Title: Proteins in cell pellets of a Megasphaera elsdenii and Butyrivibrio fibrisolvens co-culture grown on fructose (1 to 301 of 2111)

Megasphaera elsdenii and Butyrivibrio fibrisolvens were co-cultured in YCFA medium with fructose. Both are rumen anaerobes that produce butyrate. Cell-pellet proteins were fractionated by basic-pH reversed-phase chromatography and quantified by label-free mass spectrometry.

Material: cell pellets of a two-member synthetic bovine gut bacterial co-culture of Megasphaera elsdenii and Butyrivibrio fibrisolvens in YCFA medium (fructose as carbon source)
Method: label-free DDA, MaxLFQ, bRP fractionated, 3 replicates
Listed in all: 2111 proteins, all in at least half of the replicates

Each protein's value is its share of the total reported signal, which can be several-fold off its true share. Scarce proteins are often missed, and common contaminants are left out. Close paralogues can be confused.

AVO74418.1 – elongation factor Tu from Megasphaera elsdenii [2%]
SHI46994.1 – arabinogalactan oligomer / maltooligosaccharide transport system substrate-binding protein from Butyrivibrio fibrisolvens [1.8%]
etfB – Electron transfer flavoprotein subunit beta from Megasphaera elsdenii [1.3%]
AVO74968.1 – acyl-CoA dehydrogenase, short-chain specific from Megasphaera elsdenii [1.2%]
SHI29118.1 – multiple sugar transport system ATP-binding protein from Butyrivibrio fibrisolvens [1.1%]
SHI83999.1 – glyceraldehyde 3-phosphate dehydrogenase from Butyrivibrio fibrisolvens [1%]
AVO75011.1 – outer membrane insertion signal from Megasphaera elsdenii [0.96%]
SHH02081.1 – NifU homolog involved in Fe-S cluster formation from Butyrivibrio fibrisolvens [0.89%]
SHI72300.1 – electron transfer flavoprotein beta subunit from Butyrivibrio fibrisolvens [0.84%]
SHI26979.1 – elongation factor Tu from Butyrivibrio fibrisolvens [0.81%]
SHI29334.1 – DNA-binding protein HU-beta from Butyrivibrio fibrisolvens [0.81%]
SHI26946.1 – large subunit ribosomal protein L7/L12 from Butyrivibrio fibrisolvens [0.78%]
SHI72467.1 – acetyl-CoA C-acetyltransferase from Butyrivibrio fibrisolvens [0.76%]
SHI15944.1 – chaperonin GroEL from Butyrivibrio fibrisolvens [0.74%]
SHH83935.1 – pyruvate phosphate dikinase from Butyrivibrio fibrisolvens [0.74%]
SHI15246.1 – elongation factor Ts from Butyrivibrio fibrisolvens [0.73%]
AVO73523.1 – crotonase from Megasphaera elsdenii [0.7%]
SHI98393.1 – trigger factor from Butyrivibrio fibrisolvens [0.69%]
SHI12787.1 – DNA-binding protein HU-beta from Butyrivibrio fibrisolvens [0.66%]
AVO73524.1 – 3-hydroxybutyryl-CoA dehydrogenase from Megasphaera elsdenii [0.66%]
SHI27198.1 – small subunit ribosomal protein S9 from Butyrivibrio fibrisolvens [0.66%]
SHI84055.1 – phosphoglycerate kinase from Butyrivibrio fibrisolvens [0.65%]
SHI72378.1 – 3-hydroxybutyryl-CoA dehydrogenase from Butyrivibrio fibrisolvens [0.65%]
AVO74657.1 – acetyl-CoA C-acetyltransferase from Megasphaera elsdenii [0.64%]
SHI26939.1 – large subunit ribosomal protein L10 from Butyrivibrio fibrisolvens [0.63%]
SHI27042.1 – large subunit ribosomal protein L29 from Butyrivibrio fibrisolvens [0.62%]
AVO74656.1 – acetyl-CoA C-acetyltransferase from Megasphaera elsdenii [0.61%]
AVO75048.1 – pyruvate:ferredoxin (flavodoxin) oxidoreductase from Megasphaera elsdenii [0.6%]
SHH53499.1 – glutamate dehydrogenase (NADP+) from Butyrivibrio fibrisolvens [0.59%]
AVO75295.1 – HU family DNA-binding protein from Megasphaera elsdenii [0.59%]
SHI72257.1 – electron transfer flavoprotein alpha subunit from Butyrivibrio fibrisolvens [0.59%]
AVO74408.1 – NADP-specific glutamate dehydrogenase from Megasphaera elsdenii [0.57%]
SHH12853.1 – oligopeptide transport system substrate-binding protein from Butyrivibrio fibrisolvens [0.56%]
SHI72426.1 – enoyl-CoA hydratase from Butyrivibrio fibrisolvens [0.55%]
SHI27005.1 – large subunit ribosomal protein L4 from Butyrivibrio fibrisolvens [0.53%]
AVO74033.1 – regulator from Megasphaera elsdenii [0.53%]
SHI70787.1 – putative aldouronate transport system substrate-binding protein from Butyrivibrio fibrisolvens [0.53%]
SHI17362.1 – flagellin from Butyrivibrio fibrisolvens [0.52%]
SHI84552.1 – small subunit ribosomal protein S1 from Butyrivibrio fibrisolvens [0.52%]
SHI27010.1 – large subunit ribosomal protein L23 from Butyrivibrio fibrisolvens [0.51%]
AVO74884.1 – FAD-binding oxidoreductase from Megasphaera elsdenii [0.5%]
SHI28581.1 – formate C-acetyltransferase from Butyrivibrio fibrisolvens [0.49%]
SHI02920.1 – superoxide reductase from Butyrivibrio fibrisolvens [0.49%]
AVO74018.1 – 4-hydroxybutyryl-CoA dehydratase from Megasphaera elsdenii [0.49%]
AVO74075.1 – 50S ribosomal protein L10 from Megasphaera elsdenii [0.48%]
SHI26994.1 – SSU ribosomal protein S10P from Butyrivibrio fibrisolvens [0.48%]
SHI27072.1 – small subunit ribosomal protein S8 from Butyrivibrio fibrisolvens [0.47%]
SHI72338.1 – butyryl-CoA dehydrogenase from Butyrivibrio fibrisolvens [0.47%]
SHI27080.1 – large subunit ribosomal protein L6 from Butyrivibrio fibrisolvens [0.47%]
SHI24056.1 – Acetyl-CoA carboxylase, carboxyltransferase component from Butyrivibrio fibrisolvens [0.47%]
SHI27063.1 – large subunit ribosomal protein L5 from Butyrivibrio fibrisolvens [0.46%]
SHH69157.1 – putative multiple sugar transport system substrate-binding protein from Butyrivibrio fibrisolvens [0.46%]
SHI27087.1 – large subunit ribosomal protein L18 from Butyrivibrio fibrisolvens [0.44%]
SHI26927.1 – large subunit ribosomal protein L1 from Butyrivibrio fibrisolvens [0.43%]
SHI27106.1 – large subunit ribosomal protein L15 from Butyrivibrio fibrisolvens [0.43%]
SHI84107.1 – triosephosphate isomerase from Butyrivibrio fibrisolvens [0.43%]
SHI27194.1 – large subunit ribosomal protein L13 from Butyrivibrio fibrisolvens [0.42%]
AVO73558.1 – PLP-dependent aminotransferase family protein from Megasphaera elsdenii [0.41%]
SHH48242.1 – large subunit ribosomal protein L19 from Butyrivibrio fibrisolvens [0.4%]
SHI23304.1 – large subunit ribosomal protein L21 from Butyrivibrio fibrisolvens [0.4%]
SHI27058.1 – large subunit ribosomal protein L24 from Butyrivibrio fibrisolvens [0.4%]
SHI27100.1 – large subunit ribosomal protein L30 from Butyrivibrio fibrisolvens [0.38%]
SHI26151.1 – fructose-bisphosphate aldolase, class II from Butyrivibrio fibrisolvens [0.37%]
SHI25606.1 – 2-dehydro-3-deoxyphosphogluconate aldolase / (4S)-4-hydroxy-2-oxoglutarate aldolase from Butyrivibrio fibrisolvens [0.37%]
AVO74508.1 – type I glyceraldehyde-3-phosphate dehydrogenase from Megasphaera elsdenii [0.36%]
SHI34919.1 – phosphoenolpyruvate carboxykinase (ATP) from Butyrivibrio fibrisolvens [0.36%]
SHI27053.1 – large subunit ribosomal protein L14 from Butyrivibrio fibrisolvens [0.35%]
SHI53714.1 – L-fucose isomerase from Butyrivibrio fibrisolvens [0.34%]
SHI26862.1 – phosphate butyryltransferase from Butyrivibrio fibrisolvens [0.34%]
SHI15256.1 – small subunit ribosomal protein S2 from Butyrivibrio fibrisolvens [0.33%]
SHH89614.1 – glucose-6-phosphate isomerase from Butyrivibrio fibrisolvens [0.33%]
SHI20779.1 – molecular chaperone DnaK from Butyrivibrio fibrisolvens [0.31%]
SHI27032.1 – small subunit ribosomal protein S3 from Butyrivibrio fibrisolvens [0.31%]
SHI26974.1 – elongation factor G from Butyrivibrio fibrisolvens [0.3%]
SHI98348.1 – ATP-dependent Clp protease, protease subunit from Butyrivibrio fibrisolvens [0.3%]
SHI26869.1 – butyrate kinase from Butyrivibrio fibrisolvens [0.3%]
SHH45839.1 – basic membrane protein A from Butyrivibrio fibrisolvens [0.3%]
AVO75195.1 – F0F1 ATP synthase subunit beta from Megasphaera elsdenii [0.3%]
AVO73689.1 – chaperonin GroEL from Megasphaera elsdenii [0.29%]
AVO74417.1 – elongation factor G from Megasphaera elsdenii [0.29%]
SHI24041.1 – Biotin-requiring enzyme from Butyrivibrio fibrisolvens [0.29%]
SHI58327.1 – ribosome recycling factor from Butyrivibrio fibrisolvens [0.28%]
SHI24023.1 – oxaloacetate decarboxylase, alpha subunit from Butyrivibrio fibrisolvens [0.28%]
SHI17667.1 – raffinose/stachyose/melibiose transport system substrate-binding protein from Butyrivibrio fibrisolvens [0.28%]
SHI15958.1 – chaperonin GroES from Butyrivibrio fibrisolvens [0.27%]
AVO73690.1 – co-chaperone GroES from Megasphaera elsdenii [0.27%]
SHI05024.1 – single-strand DNA-binding protein from Butyrivibrio fibrisolvens [0.27%]
AVO74322.1 – phosphate acetyltransferase from Megasphaera elsdenii [0.27%]
AVO75044.1 – acetate kinase from Megasphaera elsdenii [0.26%]
SHI29611.1 – fructose-bisphosphate aldolase, class II from Butyrivibrio fibrisolvens [0.26%]
SHI27155.1 – DNA-directed RNA polymerase subunit alpha from Butyrivibrio fibrisolvens [0.26%]
SHI04622.1 – pyruvate-ferredoxin/flavodoxin oxidoreductase from Butyrivibrio fibrisolvens [0.26%]
AVO74582.1 – bifunctional 4-hydroxy-3-methylbut-2-enyl diphosphate reductase/30S ribosomal protein S1 from Megasphaera elsdenii [0.26%]
AVO73943.1 – pyruvate:ferredoxin (flavodoxin) oxidoreductase from Megasphaera elsdenii [0.26%]
SHI27642.1 – diaminopimelate dehydrogenase from Butyrivibrio fibrisolvens [0.26%]
SHI27161.1 – large subunit ribosomal protein L17 from Butyrivibrio fibrisolvens [0.25%]
SHI27048.1 – small subunit ribosomal protein S17 from Butyrivibrio fibrisolvens [0.25%]
SHH48055.1 – small subunit ribosomal protein S16 from Butyrivibrio fibrisolvens [0.25%]
SHI27016.1 – large subunit ribosomal protein L2 from Butyrivibrio fibrisolvens [0.25%]
SHI53613.1 – F-type H+-transporting ATPase subunit beta from Butyrivibrio fibrisolvens [0.25%]
SHI40397.1 – cold shock protein (beta-ribbon, CspA family) from Butyrivibrio fibrisolvens [0.25%]
AVO74620.1 – pyruvate:ferredoxin (flavodoxin) oxidoreductase from Megasphaera elsdenii [0.25%]
AVO75038.1 – hypothetical protein C6362_08905 from Megasphaera elsdenii [0.25%]
AVO74289.1 – hypothetical protein C6362_04670 from Megasphaera elsdenii [0.24%]
SHI27093.1 – small subunit ribosomal protein S5 from Butyrivibrio fibrisolvens [0.24%]
AVO75285.1 – ribosome recycling factor from Megasphaera elsdenii [0.24%]
AVO74305.1 – FAD-dependent oxidoreductase from Megasphaera elsdenii [0.24%]
SHI72508.1 – putative sigma-54 modulation protein from Butyrivibrio fibrisolvens [0.24%]
SHI28609.1 – protein of unknown function from Butyrivibrio fibrisolvens [0.23%]
AVO74792.1 – cell division protein FtsZ from Megasphaera elsdenii [0.23%]
AVO75593.1 – glycerol kinase from Megasphaera elsdenii [0.23%]
AVO74243.1 – dinitrogenase iron-molybdenum cofactor biosynthesis protein from Megasphaera elsdenii [0.23%]
SHH02238.1 – aspartate-semialdehyde dehydrogenase from Butyrivibrio fibrisolvens [0.23%]
SHI26920.1 – large subunit ribosomal protein L11 from Butyrivibrio fibrisolvens [0.23%]
SHH02046.1 – GGGtGRT protein from Butyrivibrio fibrisolvens [0.23%]
AVO74295.1 – FAD/NAD(P)-binding oxidoreductase from Megasphaera elsdenii [0.22%]
SHI85291.1 – deoxyribose-phosphate aldolase from Butyrivibrio fibrisolvens [0.22%]
AVO74805.1 – trigger factor from Megasphaera elsdenii [0.22%]
SHI27000.1 – large subunit ribosomal protein L3 from Butyrivibrio fibrisolvens [0.22%]
SHI27138.1 – small subunit ribosomal protein S13 from Butyrivibrio fibrisolvens [0.22%]
SHH43614.1 – small subunit ribosomal protein S20 from Butyrivibrio fibrisolvens [0.21%]
SHI18757.1 – Rubrerythrin from Butyrivibrio fibrisolvens [0.21%]
SHI26968.1 – small subunit ribosomal protein S7 from Butyrivibrio fibrisolvens [0.21%]
AVO73846.1 – FprA family A-type flavoprotein from Megasphaera elsdenii [0.21%]
SHI28932.1 – transcription elongation factor GreA from Butyrivibrio fibrisolvens [0.21%]
AVO74125.1 – desulfoferrodoxin from Megasphaera elsdenii [0.21%]
AVO74031.1 – serine dehydratase subunit alpha family protein from Megasphaera elsdenii [0.2%]
SHI70121.1 – hypothetical protein SAMN02745229_03482 from Butyrivibrio fibrisolvens [0.2%]
SHH70392.1 – transketolase from Butyrivibrio fibrisolvens [0.2%]
SHI27021.1 – small subunit ribosomal protein S19 from Butyrivibrio fibrisolvens [0.19%]
AVO74635.1 – elongation factor P from Megasphaera elsdenii [0.19%]
AVO75283.1 – translation elongation factor Ts from Megasphaera elsdenii [0.19%]
WP_014016799.1 – class II fructose-1,6-bisphosphate aldolase [0.19%]
SHI52269.1 – peptidyl-prolyl cis-trans isomerase B (cyclophilin B) from Butyrivibrio fibrisolvens [0.19%]
SHI58236.1 – Polymer-forming protein from Butyrivibrio fibrisolvens [0.18%]
SHI20685.1 – PTS HPr component phosphorylation site from Butyrivibrio fibrisolvens [0.18%]
AVO75334.1 – 6,7-dimethyl-8-ribityllumazine synthase from Megasphaera elsdenii [0.18%]
SHI24166.1 – DNA-binding regulatory protein, YebC/PmpR family from Butyrivibrio fibrisolvens [0.18%]
SHI26952.1 – DNA-directed RNA polymerase subunit beta from Butyrivibrio fibrisolvens [0.18%]
SHH85517.1 – 4-methyl-5(b-hydroxyethyl)-thiazole monophosphate biosynthesis from Butyrivibrio fibrisolvens [0.18%]
AVO74450.1 – DNA-directed RNA polymerase subunit alpha from Megasphaera elsdenii [0.18%]
SHI59259.1 – small subunit ribosomal protein S15 from Butyrivibrio fibrisolvens [0.17%]
SHI27149.1 – small subunit ribosomal protein S4 from Butyrivibrio fibrisolvens [0.17%]
AVO74180.1 – HPr family phosphocarrier protein from Megasphaera elsdenii [0.17%]
AVO74144.1 – flagellar motor protein MotB from Megasphaera elsdenii [0.17%]
AVO73819.1 – BREX-3 system P-loop-containing protein BrxF from Megasphaera elsdenii [0.16%]
SHI59313.1 – polyribonucleotide nucleotidyltransferase from Butyrivibrio fibrisolvens [0.16%]
AVO74387.1 – elongation factor Tu from Megasphaera elsdenii [0.16%]
SHH53624.1 – elongation factor P from Butyrivibrio fibrisolvens [0.16%]
AVO74300.1 – lactate utilization protein C from Megasphaera elsdenii [0.16%]
AVO75202.1 – manganese-dependent inorganic pyrophosphatase from Megasphaera elsdenii [0.16%]
SHI53514.1 – F-type H+-transporting ATPase subunit alpha from Butyrivibrio fibrisolvens [0.16%]
AVO73923.1 – rubrerythrin family protein from Megasphaera elsdenii [0.15%]
SHH89305.1 – putative multiple sugar transport system substrate-binding protein from Butyrivibrio fibrisolvens [0.15%]
WP_014015309.1 – acetyl-CoA hydrolase/transferase family protein from Megasphaera elsdenii [0.15%]
SHI26914.1 – transcription antitermination protein nusG from Butyrivibrio fibrisolvens [0.15%]
SHI04307.1 – stage V sporulation protein G from Butyrivibrio fibrisolvens [0.15%]
SHI28351.1 – dTDP-glucose 4,6-dehydratase from Butyrivibrio fibrisolvens [0.15%]
SHI17678.1 – sucrose phosphorylase from Butyrivibrio fibrisolvens [0.14%]
SHI18534.1 – Uncharacterized protein, pyridoxamine 5'-phosphate oxidase (PNPOx-like) family from Butyrivibrio fibrisolvens [0.14%]
AVO74076.1 – 50S ribosomal protein L1 from Megasphaera elsdenii [0.14%]
SHH70425.1 – transketolase from Butyrivibrio fibrisolvens [0.14%]
AVO75468.1 – DUF541 domain-containing protein from Megasphaera elsdenii [0.14%]
SHI20832.1 – aldose 1-epimerase from Butyrivibrio fibrisolvens [0.14%]
SHJ05842.1 – phosphoglucomutase from Butyrivibrio fibrisolvens [0.14%]
AVO74036.1 – ATP-binding protein from Megasphaera elsdenii [0.14%]
SHI46071.1 – cysteine synthase A from Butyrivibrio fibrisolvens [0.14%]
SHI36298.1 – 6-phosphofructokinase from Butyrivibrio fibrisolvens [0.14%]
SHI86308.1 – putative endopeptidase from Butyrivibrio fibrisolvens [0.14%]
AVO74047.1 – hypothetical protein C6362_03280 from Megasphaera elsdenii [0.13%]
AVO73554.1 – cold shock domain-containing protein from Megasphaera elsdenii [0.13%]
SHI15931.1 – adenine phosphoribosyltransferase from Butyrivibrio fibrisolvens [0.13%]
AVO74512.1 – triose-phosphate isomerase from Megasphaera elsdenii [0.13%]
SHI93832.1 – hypothetical protein SAMN02745229_03866 from Butyrivibrio fibrisolvens [0.12%]
SHI17688.1 – alpha-galactosidase from Butyrivibrio fibrisolvens [0.12%]
SHH93898.1 – DNA-binding protein HU-beta from Butyrivibrio fibrisolvens [0.12%]
SHI22822.1 – ketol-acid reductoisomerase from Butyrivibrio fibrisolvens [0.12%]
SHI17607.1 – hypothetical protein SAMN02745229_01871 from Butyrivibrio fibrisolvens [0.12%]
AVO75193.1 – F0F1 ATP synthase subunit alpha from Megasphaera elsdenii [0.12%]
SHI29565.1 – alpha-glucosidase from Butyrivibrio fibrisolvens [0.12%]
SHI26080.1 – S-ribosylhomocysteine lyase /quorum-sensing autoinducer 2 (AI-2) synthesis protein LuxS from Butyrivibrio fibrisolvens [0.12%]
SHH03206.1 – 6-phosphogluconolactonase from Butyrivibrio fibrisolvens [0.12%]
SHH12083.1 – Leucyl aminopeptidase (aminopeptidase T) from Butyrivibrio fibrisolvens [0.12%]
AVO74959.1 – Fe-S cluster assembly ATPase SufC from Megasphaera elsdenii [0.12%]
SHI40166.1 – threonyl-tRNA synthetase from Butyrivibrio fibrisolvens [0.12%]
SHH82532.1 – 3-deoxy-D-arabinoheptulosonate-7-phosphate synthase from Butyrivibrio fibrisolvens [0.11%]
AVO73717.1 – IMP dehydrogenase from Megasphaera elsdenii [0.11%]
SHI26962.1 – SSU ribosomal protein S12P from Butyrivibrio fibrisolvens [0.11%]
SHH47466.1 – phosphate acetyltransferase from Butyrivibrio fibrisolvens [0.11%]
AVO74970.1 – electron transfer flavoprotein subunit alpha/FixB family protein from Megasphaera elsdenii [0.11%]
SHI27026.1 – large subunit ribosomal protein L22 from Butyrivibrio fibrisolvens [0.11%]
AVO74960.1 – Fe-S cluster assembly protein SufB from Megasphaera elsdenii [0.11%]
SHH52740.1 – phosphocarrier protein from Butyrivibrio fibrisolvens [0.11%]
AVO73519.1 – molecular chaperone DnaK from Megasphaera elsdenii [0.11%]
SHH42211.1 – phosphoserine aminotransferase apoenzyme from Butyrivibrio fibrisolvens [0.11%]
SHI17354.1 – flagellin from Butyrivibrio fibrisolvens [0.11%]
AVO75282.1 – 30S ribosomal protein S2 from Megasphaera elsdenii [0.11%]
SHI11560.1 – large subunit ribosomal protein L20 from Butyrivibrio fibrisolvens [0.11%]
SHI11490.1 – Adenylosuccinate synthetase from Butyrivibrio fibrisolvens [0.11%]
AVO74836.1 – S-layer homology domain-containing protein from Megasphaera elsdenii [0.1%]
SHI56469.1 – spoIIIJ-associated protein from Butyrivibrio fibrisolvens [0.1%]
SHI29268.1 – Uncharacterized conserved protein YaaN involved in tellurite resistance from Butyrivibrio fibrisolvens [0.1%]
AVO74436.1 – 30S ribosomal protein S8 from Megasphaera elsdenii [0.099%]
AVO73850.1 – universal stress protein from Megasphaera elsdenii [0.097%]
SHI27119.1 – Adenylate kinase from Butyrivibrio fibrisolvens [0.097%]
CS5D02G425100.1.cds1 [0.096%]
SHH88963.1 – hypothetical protein SAMN02745229_01087 from Butyrivibrio fibrisolvens [0.096%]
AVO74074.1 – 50S ribosomal protein L7/L12 from Megasphaera elsdenii [0.095%]
SHI26144.1 – hypothetical protein SAMN02745229_02531 from Butyrivibrio fibrisolvens [0.095%]
SHI53182.1 – aspartyl-tRNA synthetase from Butyrivibrio fibrisolvens [0.095%]
AVO75013.1 – ribosome-associated translation inhibitor RaiA from Megasphaera elsdenii [0.094%]
AVO74754.1 – thioesterase from Megasphaera elsdenii [0.094%]
AVO75102.1 – electron transfer flavoprotein beta subunit/FixA family protein from Megasphaera elsdenii [0.094%]
SHI92496.1 – IMP dehydrogenase from Butyrivibrio fibrisolvens [0.094%]
SHH88801.1 – rod shape-determining protein MreB from Butyrivibrio fibrisolvens [0.093%]
SHI26124.1 – DNA-binding response regulator, OmpR family, contains REC and winged-helix (wHTH) domain from Butyrivibrio fibrisolvens [0.093%]
AVO74678.1 – YebC/PmpR family DNA-binding transcriptional regulator from Megasphaera elsdenii [0.092%]
SHH55323.1 – raffinose/stachyose/melibiose transport system substrate-binding protein from Butyrivibrio fibrisolvens [0.091%]
SHH89006.1 – cell division inhibitor SepF from Butyrivibrio fibrisolvens [0.09%]
AVO74511.1 – phosphoglycerate kinase from Megasphaera elsdenii [0.09%]
AVO73736.1 – LL-diaminopimelate aminotransferase from Megasphaera elsdenii [0.09%]
AVO73761.1 – beta-ketoacyl-[acyl-carrier-protein] synthase II from Megasphaera elsdenii [0.09%]
SHI04001.1 – UDP-glucuronate decarboxylase from Butyrivibrio fibrisolvens [0.089%]
SHJ03122.1 – purine-nucleoside phosphorylase from Butyrivibrio fibrisolvens [0.089%]
AVO73685.1 – RidA family protein from Megasphaera elsdenii [0.088%]
SHI04668.1 – large subunit ribosomal protein L9 from Butyrivibrio fibrisolvens [0.086%]
AVO73842.1 – electron transport complex subunit RsxC from Megasphaera elsdenii [0.086%]
AVO74088.1 – 4-hydroxybutyrate CoA-transferase from Megasphaera elsdenii [0.086%]
SHI05043.1 – small subunit ribosomal protein S6 from Butyrivibrio fibrisolvens [0.084%]
SHH41724.1 – Membrane protease subunit, stomatin/prohibitin family, contains C-terminal Zn-ribbon domain from Butyrivibrio fibrisolvens [0.084%]
SHI18563.1 – multiple sugar transport system substrate-binding protein from Butyrivibrio fibrisolvens [0.083%]
SHH67574.1 – anti-sigma B factor antagonist from Butyrivibrio fibrisolvens [0.083%]
AVO74089.1 – elongation factor G from Megasphaera elsdenii [0.083%]
SHH03825.1 – hypothetical protein SAMN02745229_00059 from Butyrivibrio fibrisolvens [0.083%]
SHI58284.1 – uridylate kinase from Butyrivibrio fibrisolvens [0.082%]
SHH93979.1 – Protein of unknown function from Butyrivibrio fibrisolvens [0.082%]
SHI22864.1 – branched-chain amino acid aminotransferase from Butyrivibrio fibrisolvens [0.082%]
SHI40209.1 – SEC-C motif-containing protein from Butyrivibrio fibrisolvens [0.081%]
AVO74181.1 – phosphoenolpyruvate--protein phosphotransferase from Megasphaera elsdenii [0.08%]
SHI36567.1 – Regulator of protease activity HflC, stomatin/prohibitin superfamily from Butyrivibrio fibrisolvens [0.08%]
SHI20792.1 – molecular chaperone GrpE from Butyrivibrio fibrisolvens [0.08%]
SHI28617.1 – Phosphomannomutase from Butyrivibrio fibrisolvens [0.079%]
AVO74443.1 – adenylate kinase from Megasphaera elsdenii [0.079%]
SHI53861.1 – UDP-glucose 4-epimerase from Butyrivibrio fibrisolvens [0.078%]
SHI25612.1 – 2-dehydro-3-deoxygluconokinase from Butyrivibrio fibrisolvens [0.078%]
AVO74101.1 – butyryl-CoA:acetate CoA-transferase from Megasphaera elsdenii [0.078%]
SHI36203.1 – methionine adenosyltransferase from Butyrivibrio fibrisolvens [0.078%]
SHI58847.1 – NusA antitermination factor from Butyrivibrio fibrisolvens [0.077%]
AVO74078.1 – transcription termination/antitermination protein NusG from Megasphaera elsdenii [0.077%]
AVO74296.1 – NAD(P)/FAD-dependent oxidoreductase from Megasphaera elsdenii [0.077%]
AVO74297.1 – DUF1667 domain-containing protein from Megasphaera elsdenii [0.076%]
SHH12914.1 – phosphoglycerate mutase from Butyrivibrio fibrisolvens [0.076%]
SHI77902.1 – F-type H+-transporting ATPase subunit beta from Butyrivibrio fibrisolvens [0.075%]
SHH45713.1 – Multidrug efflux pump subunit AcrA (membrane-fusion protein) from Butyrivibrio fibrisolvens [0.075%]
SHI53803.1 – UDP-N-acetylglucosamine/UDP-N-acetylgalactosaminediphosphorylase from Butyrivibrio fibrisolvens [0.074%]
SHH66770.1 – multiple sugar transport system substrate-binding protein from Butyrivibrio fibrisolvens [0.074%]
SHI46329.1 – orotidine-5'-phosphate decarboxylase from Butyrivibrio fibrisolvens [0.073%]
SHI29915.1 – trigger factor from Butyrivibrio fibrisolvens [0.072%]
SHI27143.1 – small subunit ribosomal protein S11 from Butyrivibrio fibrisolvens [0.071%]
SHH89561.1 – Cytidylate kinase from Butyrivibrio fibrisolvens [0.071%]
SHI24493.1 – Aspartyl aminopeptidase from Butyrivibrio fibrisolvens [0.071%]
AVO73789.1 – argininosuccinate synthase from Megasphaera elsdenii [0.071%]
AVO73865.1 – basic amino acid ABC transporter substrate-binding protein from Megasphaera elsdenii [0.071%]
SHI29420.1 – hypoxanthine phosphoribosyltransferase from Butyrivibrio fibrisolvens [0.071%]
SHI13831.1 – Molecular chaperone IbpA, HSP20 family from Butyrivibrio fibrisolvens [0.071%]
SHI26957.1 – DNA-directed RNA polymerase subunit beta' from Butyrivibrio fibrisolvens [0.07%]
SHI59465.1 – Uncharacterized conserved protein YloU, alkaline shock protein (Asp23) family from Butyrivibrio fibrisolvens [0.07%]
AVO73822.1 – transcription elongation factor GreA from Megasphaera elsdenii [0.069%]
AVO74646.1 – arginine repressor from Megasphaera elsdenii [0.069%]
AVO74306.1 – ferredoxin family protein from Megasphaera elsdenii [0.068%]
SHI46784.1 – hypothetical protein SAMN02745229_03136 from Butyrivibrio fibrisolvens [0.068%]
SHI56765.1 – seryl-tRNA synthetase from Butyrivibrio fibrisolvens [0.068%]
AVO75469.1 – phosphoribosylaminoimidazolesuccinocarboxamide synthase from Megasphaera elsdenii [0.067%]
AVO75322.1 – methionine adenosyltransferase from Megasphaera elsdenii [0.067%]
SHI23076.1 – large subunit ribosomal protein L28 from Butyrivibrio fibrisolvens [0.067%]
SHI23211.1 – histidinol dehydrogenase from Butyrivibrio fibrisolvens [0.066%]
AVO75284.1 – UMP kinase from Megasphaera elsdenii [0.066%]
AVO74049.1 – hypothetical protein C6362_03290 from Megasphaera elsdenii [0.066%]
AVO74233.1 – single-stranded DNA-binding protein from Megasphaera elsdenii [0.066%]
AVO74197.1 – hypothetical protein C6362_04165 from Megasphaera elsdenii [0.066%]
AVO73840.1 – RnfABCDGE type electron transport complex subunit G from Megasphaera elsdenii [0.066%]
SHI05006.1 – small subunit ribosomal protein S18 from Butyrivibrio fibrisolvens [0.065%]
SHI85344.1 – Xaa-Pro aminopeptidase from Butyrivibrio fibrisolvens [0.065%]
SHH12371.1 – ABC-type glycerol-3-phosphate transport system, substrate-binding protein from Butyrivibrio fibrisolvens [0.065%]
SHI23321.1 – large subunit ribosomal protein L27 from Butyrivibrio fibrisolvens [0.065%]
SHH54030.1 – cell division protein FtsZ from Butyrivibrio fibrisolvens [0.064%]
SHI49208.1 – 3-hydroxyacyl-[acyl-carrier-protein] dehydratase from Butyrivibrio fibrisolvens [0.064%]
AVO74911.1 – uracil phosphoribosyltransferase from Megasphaera elsdenii [0.064%]
SHI24395.1 – elongation factor G from Butyrivibrio fibrisolvens [0.062%]
AVO73949.1 – ribose-phosphate pyrophosphokinase from Megasphaera elsdenii [0.062%]
SHI11530.1 – translation initiation factor IF-3 from Butyrivibrio fibrisolvens [0.062%]
SHI40302.1 – protein CcmA, bactofilin family from Butyrivibrio fibrisolvens [0.061%]
SHH87880.1 – purine-nucleoside phosphorylase from Butyrivibrio fibrisolvens [0.061%]
AVO75196.1 – F0F1 ATP synthase subunit epsilon from Megasphaera elsdenii [0.061%]
SHI46531.1 – phosphoribosylformylglycinamidine cyclo-ligase from Butyrivibrio fibrisolvens [0.061%]
SHI25997.1 – Uncharacterized protein family (UPF0051) from Butyrivibrio fibrisolvens [0.061%]
AVO75227.1 – flavodoxin family protein from Megasphaera elsdenii [0.06%]
SHH40870.1 – recombination protein RecA from Butyrivibrio fibrisolvens [0.06%]
SHI59052.1 – ribosome-binding factor A from Butyrivibrio fibrisolvens [0.06%]
AVO74448.1 – 30S ribosomal protein S13 from Megasphaera elsdenii [0.06%]
AVO74961.1 – SufD family Fe-S cluster assembly protein from Megasphaera elsdenii [0.06%]

Both species contribute copies of the butyrate pathway: acetyl-CoA acetyltransferase, 3-hydroxybutyryl-CoA dehydrogenase, crotonase or enoyl-CoA hydratase, short-chain acyl-CoA dehydrogenase and electron transfer flavoproteins. Sugar-transport components and a flagellin are also prominent.